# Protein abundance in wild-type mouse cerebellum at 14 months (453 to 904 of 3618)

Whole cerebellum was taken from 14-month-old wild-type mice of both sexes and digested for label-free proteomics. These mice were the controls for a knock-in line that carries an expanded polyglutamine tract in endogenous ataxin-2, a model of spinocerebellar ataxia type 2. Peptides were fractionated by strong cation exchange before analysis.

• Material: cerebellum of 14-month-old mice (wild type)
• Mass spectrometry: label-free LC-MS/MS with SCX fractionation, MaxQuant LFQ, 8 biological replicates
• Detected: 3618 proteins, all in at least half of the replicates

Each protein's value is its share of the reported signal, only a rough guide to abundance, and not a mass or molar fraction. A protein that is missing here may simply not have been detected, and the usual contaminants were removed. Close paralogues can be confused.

453. Cct4, T-complex protein 1 subunit delta: 0.035%
454. Ddah2, Putative hydrolase DDAH2: 0.035%
455. Rac1, Ras-related C3 botulinum toxin substrate 1: 0.035%
456. Fabp3, Fatty acid-binding protein, heart: 0.035%
457. Sirpa, Tyrosine-protein phosphatase non-receptor type substrate 1: 0.035%
458. Nme1, Nucleoside diphosphate kinase A: 0.035%, found in 6 of 8
459. Ola1, Obg-like ATPase 1: 0.035%
460. Dnm1l, Dynamin-1-like protein: 0.035%
461. Scamp1, Secretory carrier-associated membrane protein 1: 0.035%
462. Pea15, Astrocytic phosphoprotein PEA-15: 0.035%
463. Ndufs2, NADH dehydrogenase [ubiquinone] iron-sulfur protein 2, mitochondrial: 0.035%
464. St13, Hsc70-interacting protein: 0.034%
465. Anxa6, Annexin A6: 0.034%
466. Kmt2a, Histone-lysine N-methyltransferase 2A: 0.034%, found in 4 of 8
467. Septin4, Septin-4: 0.034%
468. Elavl1, ELAV-like protein 1: 0.034%
469. Cct8, T-complex protein 1 subunit theta: 0.034%
470. Rbmxl1, RNA binding motif protein, X-linked-like-1: 0.034%
471. Slc6a11, Sodium- and chloride-dependent GABA transporter 3: 0.034%
472. Palm, Paralemmin-1: 0.034%
473. Tcp1, T-complex protein 1 subunit alpha: 0.034%
474. Hspa4l, Heat shock 70 kDa protein 4L: 0.034%
475. Ndrg1, Protein NDRG1: 0.034%
476. Nsfl1c, NSFL1 cofactor p47: 0.033%
477. Bcas1, Breast carcinoma-amplified sequence 1 homolog: 0.033%
478. Rtn1, Reticulon-1: 0.033%
479. Actr2, Actin-related protein 2: 0.033%
480. Cap1, Adenylyl cyclase-associated protein 1: 0.033%
481. Mapk1, Mitogen-activated protein kinase 1: 0.033%
482. Lmnb1, Lamin-B1: 0.033%
483. Pgls, 6-phosphogluconolactonase: 0.033%
484. Acadl, Long-chain specific acyl-CoA dehydrogenase, mitochondrial: 0.033%
485. Ndufa13, NADH dehydrogenase [ubiquinone] 1 alpha subcomplex subunit 13: 0.033%
486. Kif5c, Kinesin heavy chain isoform 5C: 0.033%
487. Erh, Enhancer of rudimentary homolog: 0.033%, found in 7 of 8
488. Nptn, Neuroplastin: 0.033%
489. Myl12b, Myosin regulatory light chain 12B: 0.033%
490. P4hb, Protein disulfide-isomerase: 0.033%
491. Cldn11, Claudin-11: 0.033%, found in 6 of 8
492. Ube2n, Ubiquitin-conjugating enzyme E2 N: 0.033%
493. Fgg, Fibrinogen gamma chain: 0.033%
494. Hpx, Hemopexin: 0.033%
495. Hdgfl3, Hepatoma-derived growth factor-related protein 3: 0.032%
496. Psd3, PH and SEC7 domain-containing protein 3: 0.032%
497. Lin7a, Protein lin-7 homolog A: 0.032%
498. Cct3, T-complex protein 1 subunit gamma: 0.032%
499. Gnai2, Guanine nucleotide-binding protein G(i) subunit alpha-2: 0.032%
500. Sncg, Gamma-synuclein: 0.032%
501. Tpm1, Tropomyosin 1, alpha: 0.032%
502. Opa1, Dynamin-like GTPase OPA1, mitochondrial: 0.032%
503. Acaa2, 3-ketoacyl-CoA thiolase, mitochondrial: 0.032%
504. Cfl2, Cofilin-2: 0.032%
505. Nherf1, Na(+)/H(+) exchange regulatory cofactor NHE-RF1: 0.032%
506. Mag, Myelin-associated glycoprotein: 0.032%
507. Ahcy, Adenosylhomocysteinase: 0.032%
508. Trim28, Transcription intermediary factor 1-beta: 0.032%
509. Fus, RNA-binding protein FUS: 0.032%
510. Msn, Moesin: 0.031%
511. Dnm2, Dynamin-2: 0.031%
512. Slc25a22, Mitochondrial glutamate carrier 1: 0.031%
513. Ndufa12, NADH dehydrogenase [ubiquinone] 1 alpha subcomplex subunit 12: 0.031%
514. Ppp2ca, Serine/threonine-protein phosphatase 2A catalytic subunit alpha isoform: 0.031%
515. Dnajc5, DnaJ homolog subfamily C member 5: 0.031%
516. Pgm1, Phosphoglucomutase-1: 0.031%
517. Epb41l2, Band 4.1-like protein 2: 0.031%
518. Pabpc1, Polyadenylate-binding protein 1: 0.031%
519. Cntn2, Contactin-2: 0.031%
520. Serpina1b, Alpha-1-antitrypsin 1-2: 0.031%
521. Rps5, Small ribosomal subunit protein uS7: 0.031%, found in 5 of 8
522. Dnm3, Dynamin-3: 0.031%
523. Tomm70, Mitochondrial import receptor subunit TOM70: 0.031%
524. Skp1, S-phase kinase-associated protein 1: 0.031%
525. Acot13, Acyl-coenzyme A thioesterase 13: 0.031%
526. Tmsb15b1, Thymosin beta: 0.03%
527. Atp6v1d, V-type proton ATPase subunit D: 0.03%
528. Eif4h, Eukaryotic translation initiation factor 4H: 0.03%
529. Atp2b1, Plasma membrane calcium-transporting ATPase 1: 0.03%
530. Mapre3, Microtubule-associated protein RP/EB family member 3: 0.03%
531. Cct5, T-complex protein 1 subunit epsilon: 0.03%
532. Pdhx, Pyruvate dehydrogenase protein X component, mitochondrial: 0.03%
533. Plec, Plectin: 0.03%
534. Cmpk1, UMP-CMP kinase: 0.03%
535. Capzb, F-actin-capping protein subunit beta: 0.03%
536. Lmna, Prelamin-A/C: 0.03%
537. Rmdn3, Regulator of microtubule dynamics protein 3: 0.03%
538. Anp32a, Acidic leucine-rich nuclear phosphoprotein 32 family member A: 0.03%
539. Slc17a6, Vesicular glutamate transporter 2: 0.03%
540. Psma6, Proteasome subunit alpha type-6: 0.03%
541. Ighg2b, Immunoglobulin heavy constant gamma 2B: 0.03%
542. Rpl7a, Large ribosomal subunit protein eL8: 0.029%
543. Ndufab1, Acyl carrier protein, mitochondrial: 0.029%
544. Ap2a2, AP-2 complex subunit alpha-2: 0.029%
545. Eif5a, Eukaryotic translation initiation factor 5A-1: 0.029%, found in 7 of 8
546. Aldh7a1, Alpha-aminoadipic semialdehyde dehydrogenase: 0.029%
547. Actr1b, Beta-centractin: 0.029%
548. Cct6a, T-complex protein 1 subunit zeta: 0.029%
549. Ndufb5, NADH dehydrogenase [ubiquinone] 1 beta subcomplex subunit 5, mitochondrial: 0.029%
550. Fabp7, Fatty acid-binding protein, brain: 0.029%
551. Hnrnpul2, Heterogeneous nuclear ribonucleoprotein U-like protein 2: 0.029%
552. Serpina1c, Serine (or cysteine) peptidase inhibitor, clade A, member 1C: 0.029%
553. Hgs, Hepatocyte growth factor-regulated tyrosine kinase substrate: 0.029%
554. Gabarapl2, Gamma-aminobutyric acid receptor-associated protein-like 2: 0.029%
555. Synj1, Synaptojanin-1: 0.028%
556. Alyref, THO complex subunit 4: 0.028%
557. Sri, Sorcin: 0.028%
558. Set, Protein SET: 0.028%
559. Tpt1, Translationally-controlled tumor protein: 0.028%
560. Rps21, Small ribosomal subunit protein eS21: 0.028%
561. Otub1, Ubiquitin thioesterase OTUB1: 0.028%
562. Ppib, Peptidyl-prolyl cis-trans isomerase B: 0.028%
563. Nrcam, Neuronal cell adhesion molecule: 0.028%
564. Ddt, D-dopachrome decarboxylase: 0.028%
565. Dync1h1, Cytoplasmic dynein 1 heavy chain 1: 0.028%
566. Hapln1, Hyaluronan and proteoglycan link protein 1: 0.028%
567. Psma1, Proteasome subunit alpha type-1: 0.028%
568. Pals2, Protein PALS2: 0.028%
569. Gng3, Guanine nucleotide-binding protein G(I)/G(S)/G(O) subunit gamma-3: 0.028%
570. Hras, GTPase HRas: 0.028%
571. Hnrnpc, Heterogeneous nuclear ribonucleoproteins C1/C2: 0.028%
572. Rps6, Small ribosomal subunit protein eS6: 0.028%
573. Naxe, NAD(P)H-hydrate epimerase: 0.028%
574. Ndufs7, NADH dehydrogenase [ubiquinone] iron-sulfur protein 7, mitochondrial: 0.028%
575. Myo5a, Unconventional myosin-Va: 0.028%
576. Cadps, Calcium-dependent secretion activator 1: 0.028%
577. Acsbg1, Long-chain-fatty-acid--CoA ligase ACSBG1: 0.028%
578. Ctbp1, C-terminal-binding protein 1: 0.027%
579. Phb2, Prohibitin-2: 0.027%
580. Vamp1, Vesicle-associated membrane protein 1: 0.027%
581. Akr1b1, Aldo-keto reductase family 1 member B1: 0.027%
582. Psma5, Proteasome subunit alpha type-5: 0.027%
583. Sptb, Spectrin beta chain, erythrocytic: 0.027%
584. Rph3a, Rabphilin-3A: 0.027%
585. Ehd1, EH domain-containing protein 1: 0.027%
586. Ppp1r1b, Protein phosphatase 1 regulatory subunit 1B: 0.027%
587. Fau, Ubiquitin-like FUBI-ribosomal protein eS30 fusion protein: 0.027%, found in 7 of 8
588. Rtcb, RNA-splicing ligase RtcB homolog: 0.027%
589. Ap2a1, AP-2 complex subunit alpha-1: 0.027%
590. Psma7, Proteasome subunit alpha type-7: 0.027%
591. Fen1, Flap endonuclease 1: 0.027%
592. Necap1, Adaptin ear-binding coat-associated protein 1: 0.027%
593. Cltb, Clathrin light chain B: 0.027%
594. Eif1, Eukaryotic translation initiation factor 1: 0.026%, found in 5 of 8
595. Timm9, Mitochondrial import inner membrane translocase subunit Tim9: 0.026%
596. Rhoa, Transforming protein RhoA: 0.026%
597. Hnrnpm, Heterogeneous nuclear ribonucleoprotein M: 0.026%
598. Scp2, Sterol carrier protein 2: 0.026%
599. Hepacam, Hepatic and glial cell adhesion molecule: 0.026%
600. Rps3a, Small ribosomal subunit protein eS1: 0.026%
601. Banf1, Barrier-to-autointegration factor: 0.026%, found in 7 of 8
602. Psmd13, 26S proteasome non-ATPase regulatory subunit 13: 0.026%, found in 7 of 8
603. Ndufb8, NADH dehydrogenase [ubiquinone] 1 beta subcomplex subunit 8, mitochondrial: 0.026%
604. Dbnl, Drebrin-like protein: 0.026%
605. Bsn, Protein bassoon: 0.026%
606. Aak1, AP2-associated protein kinase 1: 0.026%
607. Ptpa, Serine/threonine-protein phosphatase 2A activator: 0.026%
608. Ces1c, Carboxylesterase 1C: 0.026%
609. Lxn, Latexin: 0.026%
610. Rpl18, Large ribosomal subunit protein eL18: 0.025%
611. Ndufa7, NADH dehydrogenase [ubiquinone] 1 alpha subcomplex subunit 7: 0.025%
612. Hdhd2, Haloacid dehalogenase-like hydrolase domain-containing protein 2: 0.025%, found in 7 of 8
613. Inpp5a, Inositol polyphosphate-5-phosphatase A: 0.025%
614. Aldh1l1, Cytosolic 10-formyltetrahydrofolate dehydrogenase: 0.025%
615. Pcsk1n, ProSAAS: 0.025%
616. Eif4b, Eukaryotic translation initiation factor 4B: 0.025%
617. Atp2a3, Calcium-transporting ATPase: 0.025%
618. Ndufs8, NADH dehydrogenase [ubiquinone] iron-sulfur protein 8, mitochondrial: 0.025%
619. Erp29, Endoplasmic reticulum resident protein 29: 0.025%
620. Napa, Alpha-soluble NSF attachment protein: 0.025%
621. Fga, Fibrinogen alpha chain: 0.025%
622. Csnk2b, Casein kinase II subunit beta: 0.024%
623. Mapk3, Mitogen-activated protein kinase 3: 0.024%
624. Hnrnpr, Heterogeneous nuclear ribonucleoprotein Q: 0.024%
625. Rack1, Small ribosomal subunit protein RACK1: 0.024%
626. Bpnt1, 3'(2'),5'-bisphosphate nucleotidase 1: 0.024%
627. Capza1, F-actin-capping protein subunit alpha: 0.024%
628. Timm13, Mitochondrial import inner membrane translocase subunit Tim13: 0.024%
629. Arpc1a, Actin-related protein 2/3 complex subunit 1A: 0.024%
630. Pak1, Serine/threonine-protein kinase PAK 1: 0.024%
631. Aldh9a1, 4-trimethylaminobutyraldehyde dehydrogenase: 0.024%
632. Arpc5l, Actin-related protein 2/3 complex subunit 5-like protein: 0.024%, found in 7 of 8
633. Ppid, Peptidyl-prolyl cis-trans isomerase D: 0.024%
634. Acyp1, Acylphosphatase-1: 0.024%
635. Syncrip, Heterogeneous nuclear ribonucleoprotein Q: 0.024%
636. Rpl4, Large ribosomal subunit protein uL4: 0.024%
637. Slc12a5, Solute carrier family 12 member 5: 0.024%
638. Hprt1, Hypoxanthine-guanine phosphoribosyltransferase: 0.024%
639. Eif2s1, Eukaryotic translation initiation factor 2 subunit 1: 0.023%
640. Cox6a1, Cytochrome c oxidase subunit 6A1, mitochondrial: 0.023%, found in 5 of 8
641. Bsg, Basigin: 0.023%
642. Actn4, Alpha-actinin-4: 0.023%
643. Slc16a1, Monocarboxylate transporter 1: 0.023%
644. Akap12, A-kinase anchor protein 12: 0.023%
645. Rpl14, Large ribosomal subunit protein eL14: 0.023%
646. Cyb5r3, NADH-cytochrome b5 reductase 3: 0.023%
647. Nutf2, Nuclear transport factor 2: 0.023%
648. Metap2, Methionine aminopeptidase 2: 0.023%
649. Dpysl4, Dihydropyrimidinase-related protein 4: 0.023%
650. Rpl31, Large ribosomal subunit protein eL31: 0.023%
651. Ufm1, Ubiquitin-fold modifier 1: 0.023%
652. Tspan7, Tetraspanin-7: 0.023%, found in 5 of 8
653. Gng2, Guanine nucleotide-binding protein G(I)/G(S)/G(O) subunit gamma-2: 0.023%
654. Pclo, Protein piccolo: 0.023%
655. Blvra, Biliverdin reductase A: 0.023%
656. Ivd, Isovaleryl-CoA dehydrogenase, mitochondrial: 0.023%
657. Apoo, MICOS complex subunit Mic26: 0.023%, found in 7 of 8
658. Ndufs3, NADH dehydrogenase [ubiquinone] iron-sulfur protein 3, mitochondrial: 0.023%
659. Ndufa5, NADH dehydrogenase [ubiquinone] 1 alpha subcomplex subunit 5: 0.023%
660. Rpl13, Large ribosomal subunit protein eL13: 0.023%
661. Clic4, Chloride intracellular channel protein 4: 0.023%
662. Hadhb, Trifunctional enzyme subunit beta, mitochondrial: 0.023%
663. Npepps, Puromycin-sensitive aminopeptidase: 0.023%
664. Ahsa1, Activator of 90 kDa heat shock protein ATPase homolog 1: 0.023%
665. Rps13, Small ribosomal subunit protein uS15: 0.023%
666. Cndp2, Cytosolic non-specific dipeptidase: 0.023%
667. Slc17a7, Vesicular glutamate transporter 1: 0.022%
668. Snrpa, U1 small nuclear ribonucleoprotein A: 0.022%
669. Ndufs5, NADH dehydrogenase [ubiquinone] iron-sulfur protein 5: 0.022%
670. Nap1l4, Nucleosome assembly protein 1-like 4: 0.022%
671. Dpysl5, Dihydropyrimidinase-related protein 5: 0.022%
672. Cd81, CD81 antigen: 0.022%
673. Coro1c, Coronin-1C: 0.022%
674. Dbn1, Drebrin: 0.022%
675. Ckm, Creatine kinase M-type: 0.022%
676. Ndufb6, NADH dehydrogenase [ubiquinone] 1 beta subcomplex subunit 6: 0.022%
677. Cap2, Adenylyl cyclase-associated protein 2: 0.022%
678. Coro1a, Coronin-1A: 0.022%
679. Gdap1, Ganglioside-induced differentiation-associated protein 1: 0.022%
680. Gls, Glutaminase kidney isoform, mitochondrial: 0.022%
681. Slc12a2, Solute carrier family 12 member 2: 0.022%
682. Srsf3, Serine/arginine-rich splicing factor 3: 0.022%
683. Cadm4, Cell adhesion molecule 4: 0.022%
684. Gphn, Gephyrin: 0.022%
685. Negr1, Neuronal growth regulator 1: 0.022%
686. Myh14, Myosin-14: 0.022%
687. Kctd12, BTB/POZ domain-containing protein KCTD12: 0.022%
688. Cstb, Cystatin-B: 0.022%, found in 7 of 8
689. Eci1, Enoyl-CoA delta isomerase 1, mitochondrial: 0.022%
690. Mapre2, Microtubule-associated protein RP/EB family member 2: 0.022%
691. Hnrnpa1, Heterogeneous nuclear ribonucleoprotein A1: 0.021%
692. Rufy3, Protein RUFY3: 0.021%
693. Sumo2, Small ubiquitin-related modifier 2: 0.021%, found in 7 of 8
694. Add2, Beta-adducin: 0.021%
695. Rab3c, Ras-related protein Rab-3C: 0.021%
696. Rps2, Small ribosomal subunit protein uS5: 0.021%
697. Idh2, Isocitrate dehydrogenase [NADP], mitochondrial: 0.021%
698. Dusp3, Dual specificity protein phosphatase 3: 0.021%
699. Dynlrb1, Dynein light chain roadblock-type 1: 0.021%
700. Kiaa0513, Uncharacterized protein KIAA0513: 0.021%
701. Nebl, LIM zinc-binding domain-containing Nebulette: 0.021%
702. Hnrnpul1, Heterogeneous nuclear ribonucleoprotein U-like protein 1: 0.021%
703. Carmil2, Capping protein, Arp2/3 and myosin-I linker protein 2: 0.021%
704. Mpp3, MAGUK p55 subfamily member 3: 0.021%
705. Hdlbp, Vigilin: 0.021%
706. Aqp4, Aquaporin-4: 0.021%
707. Aldh6a1, Methylmalonate-semialdehyde/malonate-semialdehyde dehydrogenase [acylating], mitochondrial: 0.021%
708. Adk, Adenosine kinase: 0.021%
709. Ftl1, Ferritin light chain 1: 0.021%
710. Nono, Non-POU domain-containing octamer-binding protein: 0.021%
711. Tpm4, Tropomyosin alpha-4 chain: 0.021%
712. Myef2, Myelin expression factor 2: 0.021%
713. Ddx17, Probable ATP-dependent RNA helicase DDX17: 0.021%
714. Kpnb1, Importin subunit beta-1: 0.021%
715. Ighg3, Ig gamma-3 chain C region: 0.02%
716. Lta4h, Leukotriene A-4 hydrolase: 0.02%
717. Ndufb11, NADH dehydrogenase [ubiquinone] 1 beta subcomplex subunit 11, mitochondrial: 0.02%
718. Ndufc2, NADH dehydrogenase [ubiquinone] 1 subunit C2: 0.02%
719. Serpinb1a, Leukocyte elastase inhibitor A: 0.02%
720. Ttyh1, Protein tweety homolog 1: 0.02%, found in 5 of 8
721. Cyb5b, Cytochrome b5 type B: 0.02%, found in 7 of 8
722. Mthfd1, C-1-tetrahydrofolate synthase, cytoplasmic: 0.02%
723. Pfkp, ATP-dependent 6-phosphofructokinase, platelet type: 0.02%
724. Rps16, Small ribosomal subunit protein uS9: 0.02%
725. Ak3, GTP:AMP phosphotransferase AK3, mitochondrial: 0.02%
726. Lsamp, Limbic system-associated membrane protein: 0.02%
727. Pin1, Peptidyl-prolyl cis-trans isomerase NIMA-interacting 1: 0.02%
728. Letm1, Mitochondrial proton/calcium exchanger protein: 0.02%
729. Aars1, Alanine--tRNA ligase, cytoplasmic: 0.02%
730. Rpl11, Large ribosomal subunit protein uL5: 0.02%
731. Lin7c, Protein lin-7 homolog C: 0.02%
732. Rpl5, Large ribosomal subunit protein uL18: 0.02%
733. Hsd17b10, 3-hydroxyacyl-CoA dehydrogenase type-2: 0.02%
734. Fam107b, Protein FAM107B: 0.02%, found in 7 of 8
735. Rps4x, Small ribosomal subunit protein eS4: 0.02%, found in 7 of 8
736. Rplp1, Large ribosomal subunit protein P1: 0.019%, found in 5 of 8
737. Tom1l2, TOM1-like protein 2: 0.019%
738. Erlin2, Erlin-2: 0.019%
739. Hnrnpdl, Heterogeneous nuclear ribonucleoprotein D-like: 0.019%
740. Rpl7, Large ribosomal subunit protein uL30: 0.019%
741. G6pdx, Glucose-6-phosphate 1-dehydrogenase X: 0.019%
742. Aldh4a1, Delta-1-pyrroline-5-carboxylate dehydrogenase, mitochondrial: 0.019%
743. Cnrip1, CB1 cannabinoid receptor-interacting protein 1: 0.019%
744. Hagh, Hydroxyacylglutathione hydrolase, mitochondrial: 0.019%
745. Rbm8a, RNA-binding protein 8A: 0.019%
746. Ctnnb1, Catenin beta-1: 0.019%
747. Arpc2, Actin-related protein 2/3 complex subunit 2: 0.019%
748. Plcb4, Phosphoinositide phospholipase C: 0.019%
749. Shank1, SH3 and multiple ankyrin repeat domains protein 1: 0.019%
750. Fkbp4, Peptidyl-prolyl cis-trans isomerase FKBP4: 0.019%
751. Ak4, Adenylate kinase 4, mitochondrial: 0.019%
752. Dync1i2, Cytoplasmic dynein 1 intermediate chain 2: 0.019%
753. Ap1b1, AP-1 complex subunit beta-1: 0.019%
754. Ube2v2, Ubiquitin-conjugating enzyme E2 variant 2: 0.019%
755. Cnpy2, Protein canopy homolog 2: 0.019%, found in 7 of 8
756. Pafah1b3, Platelet-activating factor acetylhydrolase IB subunit alpha1: 0.019%
757. Npm1, Nucleophosmin: 0.019%
758. Cadm2, Cell adhesion molecule 2: 0.019%
759. Ndufb1, NADH dehydrogenase [ubiquinone] 1 beta subcomplex subunit 1: 0.019%
760. Map2k1, Dual specificity mitogen-activated protein kinase kinase 1: 0.019%
761. Prkcb, Protein kinase C beta type: 0.019%
762. Dlg2, Disks large homolog 2: 0.018%
763. Scamp5, Secretory carrier-associated membrane protein 5: 0.018%
764. Hapln2, Hyaluronan and proteoglycan link protein 2: 0.018%
765. Psma4, Proteasome subunit alpha type-4: 0.018%
766. Hint2, Adenosine 5'-monophosphoramidase HINT2: 0.018%
767. Gsr, Glutathione reductase, mitochondrial: 0.018%
768. Ighg1, Ig gamma-1 chain C region secreted form: 0.018%
769. Sf3a1, Splicing factor 3A subunit 1: 0.018%
770. Rps20, Small ribosomal subunit protein uS10: 0.018%
771. Gsk3b, Glycogen synthase kinase-3 beta: 0.018%
772. Aifm1, Apoptosis-inducing factor 1, mitochondrial: 0.018%
773. Slc32a1, Vesicular inhibitory amino acid transporter: 0.018%, found in 7 of 8
774. Lgalsl, Galectin-related protein: 0.018%
775. Blvrb, Flavin reductase (NADPH): 0.018%
776. Oxr1, Oxidation resistance protein 1: 0.018%
777. Pi4ka, Phosphatidylinositol 4-kinase alpha: 0.018%
778. Vapa, Vesicle-associated membrane protein-associated protein A: 0.018%
779. Cenpv, Centromere protein V: 0.018%
780. Mtcl3, Microtubule cross-linking factor 3: 0.018%
781. Gnai1, Guanine nucleotide-binding protein G(i) subunit alpha-1: 0.018%
782. Ass1, Argininosuccinate synthase: 0.018%
783. Ppp5c, Serine/threonine-protein phosphatase 5: 0.018%
784. Omg, Oligodendrocyte-myelin glycoprotein: 0.018%
785. Gnas, Guanine nucleotide-binding protein G(s) subunit alpha isoforms short: 0.018%
786. Herc2, E3 ubiquitin-protein ligase HERC2: 0.018%, found in 5 of 8
787. Ddx39b, Spliceosome RNA helicase Ddx39b: 0.018%
788. Tuba8, Tubulin alpha-8 chain: 0.018%
789. Hp1bp3, Heterochromatin protein 1-binding protein 3: 0.018%
790. Esd, S-formylglutathione hydrolase: 0.018%
791. Tollip, Toll-interacting protein: 0.018%
792. Arpc4, Actin-related protein 2/3 complex subunit 4: 0.018%
793. Srsf1, Serine/arginine-rich splicing factor 1: 0.018%
794. Sub1, Activated RNA polymerase II transcriptional coactivator p15: 0.018%
795. Tst, Thiosulfate sulfurtransferase: 0.018%
796. Kng1, Kininogen-1: 0.018%
797. Hspa12a, Heat shock 70 kDa protein 12A: 0.018%
798. Cotl1, Coactosin-like protein: 0.018%
799. Arhgef33, Rho guanine nucleotide exchange factor 33: 0.018%, found in 7 of 8
800. Fasn, Fatty acid synthase: 0.017%
801. Rab1b, Ras-related protein Rab-1B: 0.017%
802. Grhpr, Glyoxylate reductase/hydroxypyruvate reductase: 0.017%
803. Dpp6, A-type potassium channel modulatory protein DPP6: 0.017%
804. Rpl26, Large ribosomal subunit protein uL24: 0.017%, found in 7 of 8
805. Gpx4, Phospholipid hydroperoxide glutathione peroxidase GPX4: 0.017%
806. Pccb, Propionyl-CoA carboxylase beta chain, mitochondrial: 0.017%
807. Cyrib, CYFIP-related Rac1 interactor B: 0.017%
808. Strn3, Striatin-3: 0.017%
809. Purb, Transcriptional regulator protein Pur-beta: 0.017%
810. Gng13, Guanine nucleotide-binding protein G(I)/G(S)/G(O) subunit gamma-13: 0.017%
811. Rad23b, UV excision repair protein RAD23 homolog B: 0.017%
812. Anxa7, Annexin A7: 0.017%
813. Igkc, Immunoglobulin kappa constant: 0.017%
814. Iqsec1, IQ motif and SEC7 domain-containing protein 1: 0.017%
815. Srcin1, SRC kinase signaling inhibitor 1: 0.017%
816. Cttn, Src substrate cortactin: 0.017%
817. Rap1gds1, Rap1 GTPase-GDP dissociation stimulator 1: 0.017%
818. Vps35, Vacuolar protein sorting-associated protein 35: 0.017%
819. Acsl6, Long-chain-fatty-acid--CoA ligase 6: 0.017%
820. Acat2, Acetyl-CoA acetyltransferase, cytosolic: 0.017%
821. Cdk5, Cyclin-dependent kinase 5: 0.017%
822. Rps19, Small ribosomal subunit protein eS19: 0.017%
823. Hsph1, Heat shock protein 105 kDa: 0.017%
824. Rpl22, Large ribosomal subunit protein eL22: 0.017%
825. Slc25a11, Mitochondrial 2-oxoglutarate/malate carrier protein: 0.017%
826. Lgi1, Leucine-rich glioma-inactivated protein 1: 0.017%
827. Gdpd1, Lysophospholipase D GDPD1: 0.017%, found in 7 of 8
828. Camk2g, Calcium/calmodulin-dependent protein kinase type II subunit gamma: 0.017%
829. Rplp0, Large ribosomal subunit protein uL10: 0.017%
830. Ugp2, UTP--glucose-1-phosphate uridylyltransferase: 0.017%
831. Ca1, Carbonic anhydrase 1: 0.017%
832. Lypla2, Acyl-protein thioesterase 2: 0.017%
833. Phyhip, Phytanoyl-CoA hydroxylase-interacting protein: 0.017%
834. Hnrnpa0, Heterogeneous nuclear ribonucleoprotein A0: 0.017%
835. Myh9, Myosin-9: 0.017%
836. Atp5mk, ATP synthase F(0) complex subunit k, mitochondrial: 0.017%, found in 7 of 8
837. Acad9, Complex I assembly factor ACAD9, mitochondrial: 0.017%
838. Nova1, RNA-binding protein Nova-1: 0.017%
839. Timm8a1, Mitochondrial import inner membrane translocase subunit Tim8 A: 0.017%
840. Septin2, Septin-2: 0.017%
841. Eif4a2, Eukaryotic initiation factor 4A-II: 0.017%
842. Slc8a2, Sodium/calcium exchanger 2: 0.017%
843. Grid2, Glutamate receptor ionotropic, delta-2: 0.017%
844. Bdh1, D-beta-hydroxybutyrate dehydrogenase, mitochondrial: 0.017%
845. Fbxo2, F-box only protein 2: 0.017%, found in 7 of 8
846. Fahd2a, Oxaloacetate tautomerase Fahd2a, mitochondrial: 0.017%
847. Hnrnpll, Heterogeneous nuclear ribonucleoprotein L-like: 0.017%
848. Snd1, Staphylococcal nuclease domain-containing protein 1: 0.017%
849. Ahnak2, AHNAK nucleoprotein 2: 0.016%
850. Pak2, Serine/threonine-protein kinase PAK 2: 0.016%
851. Atox1, Copper transport protein ATOX1: 0.016%, found in 6 of 8
852. Gmfb, Glia maturation factor beta: 0.016%
853. Ctnna2, Catenin alpha-2: 0.016%
854. Fgb, Fibrinogen beta chain: 0.016%
855. Lsm2, U6 snRNA-associated Sm-like protein LSm2: 0.016%, found in 7 of 8
856. Rpl13a, Large ribosomal subunit protein uL13: 0.016%
857. Ptbp2, Polypyrimidine tract-binding protein 2: 0.016%
858. Ermn, Ermin: 0.016%
859. Pls3, Plastin-3: 0.016%
860. Rnh1, Ribonuclease inhibitor: 0.016%
861. Tsc22d1, TSC22 domain family protein 1: 0.016%
862. Atic, Bifunctional purine biosynthesis protein ATIC: 0.016%
863. Gpm6a, Neuronal membrane glycoprotein M6-a: 0.016%
864. Tfg, TFG protein: 0.016%
865. Tomm22, Mitochondrial import receptor subunit TOM22 homolog: 0.016%
866. Rps18, Small ribosomal subunit protein uS13: 0.016%
867. Ilf3, Interleukin enhancer-binding factor 3: 0.016%
868. Nipsnap2, Protein NipSnap homolog 2: 0.016%
869. Vcl, Vinculin: 0.016%
870. Nedd8, Ubiquitin-like protein NEDD8: 0.016%, found in 6 of 8
871. Bpgm, Bisphosphoglycerate mutase: 0.016%, found in 7 of 8
872. Wars1, Tryptophan--tRNA ligase, cytoplasmic: 0.016%
873. Eprs1, Bifunctional glutamate/proline--tRNA ligase: 0.016%
874. Dst, Dystonin: 0.016%
875. Caskin1, Caskin-1: 0.016%
876. Naca, Nascent polypeptide-associated complex subunit alpha: 0.016%
877. Gpr158, Metabotropic glycine receptor: 0.016%
878. Dpysl3, Dihydropyrimidinase-related protein 3: 0.016%
879. Serpinb6, Serpin B6: 0.016%
880. Camk4, Calcium/calmodulin-dependent protein kinase type IV: 0.016%
881. Hmga1, High mobility group protein HMG-I/HMG-Y: 0.016%
882. Arpc3, Actin-related protein 2/3 complex subunit 3: 0.016%
883. Ppp1cc, Serine/threonine-protein phosphatase PP1-gamma catalytic subunit: 0.016%
884. Cntnap2, Contactin-associated protein-like 2: 0.016%
885. L1cam, Neural cell adhesion molecule L1: 0.016%
886. Gpx1, Glutathione peroxidase 1: 0.016%
887. RTRAF, RNA transcription, translation and transport factor protein: 0.016%
888. Maoa, Amine oxidase [flavin-containing] A: 0.016%
889. U2af2, Splicing factor U2AF 65 kDa subunit: 0.016%
890. Pip4k2a, Phosphatidylinositol 5-phosphate 4-kinase type-2 alpha: 0.016%
891. Prxl2a, Peroxiredoxin-like 2A: 0.016%
892. Tubb6, Tubulin beta-6 chain: 0.016%, found in 5 of 8
893. Psmb6, Proteasome subunit beta type-6: 0.016%
894. Pdia4, Protein disulfide-isomerase A4: 0.015%
895. Ablim2, Actin-binding LIM protein 2: 0.015%
896. Hadh, Hydroxyacyl-coenzyme A dehydrogenase, mitochondrial: 0.015%
897. Ndufa6, NADH dehydrogenase [ubiquinone] 1 alpha subcomplex subunit 6: 0.015%
898. Slc2a1, Solute carrier family 2, facilitated glucose transporter member 1: 0.015%, found in 6 of 8
899. Rbm14, RNA-binding protein 14: 0.015%
900. Aldh3a2, Aldehyde dehydrogenase family 3 member A2: 0.015%
901. Ilf2, Interleukin enhancer-binding factor 2: 0.015%
902. Atp6v1f, V-type proton ATPase subunit F: 0.015%
903. Dnajc6, Auxilin: 0.015%
904. Rpl24, Large ribosomal subunit protein eL24: 0.015%, found in 7 of 8